## Putative hemin transport system permease protein HrtB (SAUSA300_0308), Staphylococcus aureus

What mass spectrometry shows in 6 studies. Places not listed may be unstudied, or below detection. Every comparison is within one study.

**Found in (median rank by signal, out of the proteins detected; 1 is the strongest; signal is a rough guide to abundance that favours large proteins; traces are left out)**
  cultured cells  #790 of 1500 (5 studies, 500 to 980)

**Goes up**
  growth in milk vs growth on BHI, in Staphylococcus aureus JE2 (MRSA) cultures grown on agar: 2.7-fold (n=5)
  growth in milk vs growth on bovine serum, in Staphylococcus aureus JE2 (MRSA) cultures grown on agar: 3.3-fold (n=5)

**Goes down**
  500 µM 2,2-dipyridyl (6 h) vs untreated, in Staphylococcus aureus USA300 LAC wild-type cells grown in TSB: 2-fold (n=3)
  16 h vs 3 h of growth, in secreted proteins from Staphylococcus aureus USA300 LAC cultures grown in TSB: 2.3-fold (n=4)